== Canis lupus RIDA (Reactive intermediate imine deaminase A homolog) [E2QS94] ==

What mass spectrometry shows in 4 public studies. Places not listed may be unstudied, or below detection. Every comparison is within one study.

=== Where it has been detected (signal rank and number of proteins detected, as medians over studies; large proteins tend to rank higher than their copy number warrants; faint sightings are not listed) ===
endothelial colony-forming cells [#970 of 7200 (1 study)]
SI-6 cells (Canis lupus familiaris with Influenza A virus) [#640 of 1300 (1 study)]
MDCK cells (Canis lupus familiaris with Influenza A virus) [#640 of 1300 (1 study)]

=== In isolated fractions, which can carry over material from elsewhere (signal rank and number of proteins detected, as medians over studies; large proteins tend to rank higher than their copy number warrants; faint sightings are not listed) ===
cecum, mucus [#590 of 2700 (1 study)]
proximal colon, mucus [#670 of 3200 (1 study)]
jejunum, mucus [#730 of 3500 (1 study)]
distal colon, mucus [#790 of 3600 (1 study)]
ileum, mucus [#800 of 3100 (1 study)]
duodenum, mucus [#850 of 3300 (1 study)]

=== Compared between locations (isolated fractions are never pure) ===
SEC fraction 3 vs SEC fraction 4, in pooled cerebrospinal fluid from dogs: 7.5-fold higher (n=3)
SEC fraction 3 vs SEC fraction 5, in pooled cerebrospinal fluid from dogs: 65-fold higher (n=3)